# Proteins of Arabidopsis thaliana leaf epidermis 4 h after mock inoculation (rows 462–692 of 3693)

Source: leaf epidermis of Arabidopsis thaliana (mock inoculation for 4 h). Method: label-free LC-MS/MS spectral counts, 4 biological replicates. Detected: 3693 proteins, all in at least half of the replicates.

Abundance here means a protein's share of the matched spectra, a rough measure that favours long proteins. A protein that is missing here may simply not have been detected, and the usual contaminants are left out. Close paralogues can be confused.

| Gene name | Description | Share (ppm) |
| --- | --- | --- |
| GLY3 | Persulfide dioxygenase ETHE1 homolog, mitochondrial | 540 |
| RABD2C | Ras-related protein RABD2c | 520 |
| GEP | Probable glutamyl endopeptidase, chloroplastic | 520 |
| RPP0B | Large ribosomal subunit protein uL10y | 520 |
| SOQ1 | Protein SUPPRESSOR OF QUENCHING 1, chloroplastic | 520 |
| GPAT4 | Glycerol-3-phosphate 2-O-acyltransferase 4 | 520 |
| GAMMACA2 | Gamma carbonic anhydrase 2, mitochondrial | 520 |
| PHOT1 | Phototropin-1 | 520 |
| HEXO1 | Beta-hexosaminidase 1 | 520 |
| RPL7AA | Large ribosomal subunit protein eL8z | 520 |
| LTPG1 | Non-specific lipid transfer protein GPI-anchored 1 | 520 |
| CYP71B7 | Cytochrome P450 71B7 | 520 |
| DHQS | 3-dehydroquinate synthase, chloroplastic | 520 |
| At5g28840 | GDP-mannose 3,5-epimerase | 520 |
| DIM | Delta(24)-sterol reductase | 520 |
| AMI1 | Amidase 1 | 520 |
| At1g60710 | Probable aldo-keto reductase 4 | 520 |
| RPL6A | Large ribosomal subunit protein eL6z | 520 |
| RPN2A | 26S proteasome non-ATPase regulatory subunit 1 homolog A | 520 |
| PDH-E1 ALPHA | Pyruvate dehydrogenase E1 component subunit alpha-3, chloroplastic | 520 |
| NIR1 | Ferredoxin--nitrite reductase, chloroplastic | 520 |
| At3g59780 | Rhodanese/Cell cycle control phosphatase superfamily protein | 520 |
| APT1 | Adenine phosphoribosyltransferase 1, chloroplastic | 520 |
| At3g52300 | ATP synthase subunit d, mitochondrial | 520 |
| PAB1 | Proteasome subunit alpha type-2-A | 520 |
| GSTF9 | Glutathione S-transferase F9 | 520 |
| BGAL6 | Beta-galactosidase 6 | 520 |
| ALPHAC-AD | AP-2 complex subunit alpha-2 | 510 |
| AIG2B | Protein AIG2 B | 510 |
| RAN1 | GTP-binding nuclear protein Ran-1 | 510 |
| atpE | ATP synthase epsilon chain, chloroplastic | 510 |
| PGD2 | 6-phosphogluconate dehydrogenase, decarboxylating 2 | 510 |
| AKR2A | Ankyrin repeat domain-containing protein 2A | 510 |
| AOC2 | Allene oxide cyclase 2, chloroplastic | 510 |
| BIG3 | Brefeldin A-inhibited guanine nucleotide-exchange protein 3 | 500 |
| At5g27470 | Serine--tRNA ligase, cytoplasmic | 500 |
| OPR3 | 12-oxophytodienoate reductase 3 | 500 |
| At2g31390 | Probable fructokinase-1 | 500 |
| SHM3 | Serine hydroxymethyltransferase 3, chloroplastic | 500 |
| RPT2B | 26S proteasome regulatory subunit 4 homolog B | 500 |
| SDH1-1 | Succinate dehydrogenase [ubiquinone] flavoprotein subunit 1, mitochondrial | 500 |
| ANN2 | Annexin D2 | 500 |
| At1g08110 | Lactoylglutathione lyase | 500 |
| RPT6A | 26S proteasome regulatory subunit 8 homolog A | 500 |
| HCF244 | Protein HIGH CHLOROPHYLL FLUORESCENCE PHENOTYPE 244, chloroplastic | 500 |
| At1g18270 | ketose-bisphosphate aldolase class-II family protein | 500 |
| At5g13030 | unknown protein | 500 |
| petB | Cytochrome b6 | 500 |
| At3g53180 | glutamate-ammonia ligases | 500 |
| KAS1 | 3-oxoacyl-[acyl-carrier-protein] synthase I, chloroplastic | 500 |
| ADH2 | Alcohol dehydrogenase class-3 | 500 |
| SEC24A | Protein transport protein SEC24 A | 500 |
| TRN1 | Transportin-1 | 500 |
| DGR2 | Protein DUF642 L-GALACTONO-1,4-LACTONE-RESPONSIVE GENE 2 | 490 |
| At5g35170 | Adenylate kinase 5, chloroplastic | 490 |
| RPSaA | Small ribosomal subunit protein uS2z | 490 |
| At4g10320 | Isoleucine--tRNA ligase, cytoplasmic | 490 |
| IIL1 | 3-isopropylmalate dehydratase large subunit, chloroplastic | 490 |
| RPP2B | Large ribosomal subunit protein P2y | 490 |
| RPS1 | Small ribosomal subunit protein bS1c | 490 |
| PSAN | Photosystem I reaction center subunit N, chloroplastic | 490 |
| RPL23A | Large ribosomal subunit protein uL14x/uL14z/uL14y | 490 |
| PRF2 | Profilin-2 | 490 |
| RPT4B | 26S proteasome regulatory subunit S10B homolog B | 490 |
| NAD-ME1 | NAD-dependent malic enzyme 1, mitochondrial | 490 |
| At5g11420 | BIIDXI-like protein At5g11420 | 480 |
| At1g30230 | Elongation factor 1-delta 1 | 480 |
| MSD1 | Superoxide dismutase [Mn] 1, mitochondrial | 480 |
| PUMP1 | Mitochondrial uncoupling protein 1 | 480 |
| GSTL3 | Glutathione S-transferase L3 | 480 |
| At2g30930 | unknown protein | 480 |
| BCAT3 | Branched-chain-amino-acid aminotransferase 3, chloroplastic | 480 |
| PSAE1 | Photosystem I reaction center subunit IV A, chloroplastic | 480 |
| GSH1 | Glutamate--cysteine ligase, chloroplastic | 480 |
| STR4 | Rhodanese-like domain-containing protein 4, chloroplastic | 480 |
| At3g12390 | Nascent polypeptide-associated complex subunit alpha-like protein 1 | 480 |
| ARP1 | Large ribosomal subunit protein uL3z | 480 |
| HOL1 | Thiocyanate methyltransferase 1 | 480 |
| CCD1 | Carotenoid 9,10(9',10')-cleavage dioxygenase 1 | 480 |
| At4g21580 | oxidoreductase, zinc-binding dehydrogenase family protein | 480 |
| At1g05320 | FUNCTIONS IN: molecular_function unknown | 480 |
| At1g66100 | Probable thionin-2.4 | 480 |
| At4g24830 | Argininosuccinate synthase, chloroplastic | 480 |
| WIN1 | Acetylornithine aminotransferase, chloroplastic/mitochondrial | 480 |
| VHA-D | V-type proton ATPase subunit D | 480 |
| At1g54780 | UPF0603 protein At1g54780, chloroplastic | 480 |
| At3g28220 | TRAF-like family protein | 480 |
| PAG1 | Proteasome subunit alpha type-3 | 470 |
| At3g55410 | 2-oxoglutarate dehydrogenase, E1 component | 470 |
| DRT112 | Plastocyanin major isoform, chloroplastic | 470 |
| PRXIIF | Peroxiredoxin-2F, mitochondrial | 470 |
| At3g19010 | 2-oxoglutarate (2OG) and Fe(II)-dependent oxygenase superfamily protein | 470 |
| STIC2 | Nucleoid-associated protein At2g24020, chloroplastic | 470 |
| RFS5 | Probable galactinol--sucrose galactosyltransferase 5 | 470 |
| MMT1 | Methionine S-methyltransferase | 470 |
| At5g14590 | Isocitrate dehydrogenase [NADP], chloroplastic/mitochondrial | 470 |
| At1g21680 | DPP6 N-terminal domain-like protein | 470 |
| ACR11 | ACT domain-containing protein ACR11 | 470 |
| At3g11710 | Lysine--tRNA ligase, cytoplasmic | 470 |
| LHCA2 | Photosystem I chlorophyll a/b-binding protein 2, chloroplastic | 470 |
| APG | GDSL esterase/lipase APG | 470 |
| PXM16 | Insulin-degrading enzyme-like 1, peroxisomal | 470 |
| TSN1 | Ribonuclease TUDOR 1 | 460 |
| MBP1 | Myrosinase-binding protein 1 | 460 |
| CCT2 | T-complex protein 1 subunit beta | 460 |
| CCT1 | T-complex protein 1 subunit alpha | 460 |
| At5g06060 | Tropinone reductase homolog At5g06060 | 460 |
| ALDH7B4 | Aldehyde dehydrogenase family 7 member B4 | 460 |
| AGT2 | Alanine--glyoxylate aminotransferase 2 homolog 1, mitochondrial | 460 |
| CHLI1 | Magnesium-chelatase subunit ChlI-1, chloroplastic | 460 |
| CLPP4 | ATP-dependent Clp protease proteolytic subunit 4, chloroplastic | 460 |
| At3g15360 | Thioredoxin M4, chloroplastic | 460 |
| CHLH | Magnesium-chelatase subunit ChlH, chloroplastic | 460 |
| ASNAP2 | Alpha-soluble NSF attachment protein 2 | 460 |
| FLA1 | Fasciclin-like arabinogalactan protein 1 | 460 |
| DJ1A | Protein DJ-1 homolog A | 450 |
| TWN2 | Valine--tRNA ligase, mitochondrial 1 | 450 |
| CCT6A | T-complex protein 1 subunit zeta 1 | 450 |
| RPL4A | Large ribosomal subunit protein uL4z | 450 |
| HXK1 | Hexokinase-1 | 450 |
| BGAL2 | Beta-galactosidase 2 | 450 |
| OASC | Cysteine synthase, mitochondrial | 450 |
| KTI5 | Kunitz trypsin inhibitor 5 | 450 |
| VIP1 | Inositol hexakisphosphate and diphosphoinositol-pentakisphosphate kinase VIP1 | 450 |
| TIF3C1 | Eukaryotic translation initiation factor 3 subunit C | 450 |
| CCT5 | T-complex protein 1 subunit epsilon | 450 |
| At1g21670 | LOCATED IN: cell wall, plant-type cell wall | 450 |
| OST48 | Dolichyl-diphosphooligosaccharide--protein glycosyltransferase 48 kDa subunit | 450 |
| MBD10 | Methyl-CpG-binding domain-containing protein 10 | 450 |
| AED3 | Aspartyl protease AED3 | 450 |
| PME44 | Probable pectinesterase/pectinesterase inhibitor 44 | 450 |
| APP1 | Aminopeptidase P1 | 450 |
| RPN3A | 26S proteasome non-ATPase regulatory subunit 3 homolog A | 450 |
| At5g66420 | LOCATED IN: cellular_component unknown | 450 |
| CYP19-2 | Peptidyl-prolyl cis-trans isomerase CYP19-2 | 440 |
| CYP73A5 | Trans-cinnamate 4-monooxygenase | 440 |
| ASPG1 | Protein ASPARTIC PROTEASE IN GUARD CELL 1 | 440 |
| XPO1 | Protein EXPORTIN 1A | 440 |
| RACK1A | Small ribosomal subunit protein RACK1z | 440 |
| IPP2 | Isopentenyl-diphosphate Delta-isomerase II, chloroplastic | 440 |
| APXS | L-ascorbate peroxidase S, chloroplastic/mitochondrial | 440 |
| AMC4 | Metacaspase-4 | 440 |
| RPS3AA | Small ribosomal subunit protein eS1z | 440 |
| PYD1 | Dihydropyrimidine dehydrogenase (NADP(+)), chloroplastic | 440 |
| At4g02530 | Thylakoid lumenal 16.5 kDa protein, chloroplastic | 440 |
| CBBY | CBBY-like protein | 440 |
| NDK1 | Nucleoside diphosphate kinase 1 | 440 |
| SBT1.7 | Subtilisin-like protease SBT1.7 | 440 |
| EIF2B | Eukaryotic translation initiation factor 2 subunit beta | 440 |
| At4g36195 | Serine carboxypeptidase S28 family protein | 440 |
| RPL22B | Large ribosomal subunit protein eL22z | 440 |
| CDSP32 | Thioredoxin-like protein CDSP32, chloroplastic | 430 |
| SPS1 | Sucrose-phosphate synthase 1 | 430 |
| At2g21390 | Coatomer subunit alpha-2 | 430 |
| ARD3 | Acireductone dioxygenase 3 | 430 |
| NAP1;2 | Nucleosome assembly protein 1;2 | 430 |
| At2g33210 | Chaperonin CPN60-like 1, mitochondrial | 430 |
| OMT1 | Flavone 3'-O-methyltransferase 1 | 430 |
| RRF | Ribosome-recycling factor, chloroplastic | 430 |
| At5g08300 | Succinate--CoA ligase [ADP-forming] subunit alpha-1, mitochondrial | 430 |
| LYSA2 | Diaminopimelate decarboxylase 2, chloroplastic | 430 |
| GSTU5 | Glutathione S-transferase U5 | 430 |
| BXL6 | Probable beta-D-xylosidase 6 | 430 |
| At5g25754 | RNA polymerase I-associated factor PAF67 | 430 |
| PP2AA2 | Serine/threonine-protein phosphatase 2A 65 kDa regulatory subunit A beta isoform | 430 |
| P2 | NADP-dependent alkenal double bond reductase P2 | 430 |
| PRF1 | Profilin-1 | 430 |
| TRXM2 | Thioredoxin M2, chloroplastic | 430 |
| PYRE-F | Uridine 5'-monophosphate synthase | 430 |
| MS2 | 5-methyltetrahydropteroyltriglutamate--homocysteine methyltransferase 2 | 430 |
| LTP3 | Non-specific lipid-transfer protein 3 | 420 |
| LHCB2.4 | Chlorophyll a-b binding protein 2.4, chloroplastic | 420 |
| PGDH2 | D-3-phosphoglycerate dehydrogenase 2, chloroplastic | 420 |
| VLN4 | Villin-4 | 420 |
| PLAT1 | PLAT domain-containing protein 1 | 420 |
| At1g18070 | Translation elongation factor EF1A/initiation factor IF2gamma family protein | 420 |
| At3g08030 | Protein of unknown function, DUF642 | 420 |
| SYNC1 | Asparagine--tRNA ligase, cytoplasmic 1 | 420 |
| SFGH | S-formylglutathione hydrolase | 420 |
| JAL5 | Jacalin-related lectin 5 | 420 |
| CYSD2 | Bifunctional L-3-cyanoalanine synthase/cysteine synthase D2 | 420 |
| KAB1 | Probable voltage-gated potassium channel subunit beta | 420 |
| At4g13780 | Methionine--tRNA ligase, cytoplasmic | 420 |
| At3g62360 | Carbohydrate-binding-like fold | 420 |
| MP3 | Probable steroid-binding protein 3 | 420 |
| GSTU27 | Glutathione S-transferase U27 | 420 |
| At5g02940 | Putative ion channel POLLUX-like 1 | 420 |
| HSP70-7 | Heat shock 70 kDa protein 7, chloroplastic | 420 |
| KIN14A | Kinesin-like protein KIN-14A | 420 |
| GLDP2 | Glycine dehydrogenase (decarboxylating) 2, mitochondrial | 420 |
| At3g02880 | Probable inactive receptor kinase At3g02880 | 420 |
| PRXIIB | Peroxiredoxin-2B | 420 |
| At1g03680 | Thioredoxin M1, chloroplastic | 420 |
| GLT1 | Glutamate synthase 1 [NADH], chloroplastic | 420 |
| GDH3 | Glycine cleavage system H protein 3, mitochondrial | 420 |
| At5g57330 | Galactose mutarotase-like superfamily protein | 410 |
| AIM1 | Peroxisomal fatty acid beta-oxidation multifunctional protein AIM1 | 410 |
| At5g52840 | Probable NADH dehydrogenase [ubiquinone] 1 alpha subcomplex subunit 5, mitochondrial | 410 |
| ndhH | NAD(P)H-quinone oxidoreductase subunit H, chloroplastic | 410 |
| At5g11560 | catalytics | 410 |
| At4g09670 | Uncharacterized oxidoreductase At4g09670 | 410 |
| IGMT4 | Indole glucosinolate O-methyltransferase 4 | 410 |
| ACBP4 | Acyl-CoA-binding domain-containing protein 4 | 410 |
| THF1 | Protein THYLAKOID FORMATION 1, chloroplastic | 410 |
| rps3 | Small ribosomal subunit protein uS3c | 410 |
| CCT8 | T-complex protein 1 subunit theta | 410 |
| At5g10160 | Thioesterase superfamily protein | 410 |
| SDR1 | (+)-neomenthol dehydrogenase | 410 |
| RPT3 | 26S proteasome regulatory subunit 6B homolog | 410 |
| KPNB1 | Importin subunit beta-1 | 410 |
| XTH6 | Probable xyloglucan endotransglucosylase/hydrolase protein 6 | 410 |
| FTSZ2-1 | Cell division protein FtsZ homolog 2-1, chloroplastic | 410 |
| MET1 | Protein MET1, chloroplastic | 410 |
| CYT1 | Mannose-1-phosphate guanylyltransferase 1 | 410 |
| At2g34040 | Apoptosis inhibitory protein 5 (API5) | 410 |
| At1g24360 | 3-oxoacyl-[acyl-carrier-protein] reductase, chloroplastic | 410 |
| accD | Acetyl-coenzyme A carboxylase carboxyl transferase subunit beta, chloroplastic | 410 |
| At1g41830 | SKU5-similar 6 | 410 |
| HOP2 | Hsp70-Hsp90 organizing protein 2 | 410 |
| EMB86 | Alanine--tRNA ligase, chloroplastic/mitochondrial | 400 |
| BFRUCT3 | Acid beta-fructofuranosidase 3, vacuolar | 400 |
| ATPC | ATP synthase subunit gamma, mitochondrial | 400 |
| PFP-ALPHA1 | Pyrophosphate--fructose 6-phosphate 1-phosphotransferase subunit alpha 1 | 400 |
| HACL | 2-hydroxyacyl-CoA lyase | 400 |
| ARA1 | L-arabinokinase | 400 |
| At2g17340 | Damage-control phosphatase At2g17340 | 400 |
| RABG3E | Ras-related protein RABG3e | 400 |
| NMT3 | Phosphoethanolamine N-methyltransferase 3 | 400 |
| At2g42690 | Phospholipase A1-IIdelta | 400 |
| CGR2 | Probable pectin methylesterase CGR2 | 400 |
| VHA-H | V-type proton ATPase subunit H | 400 |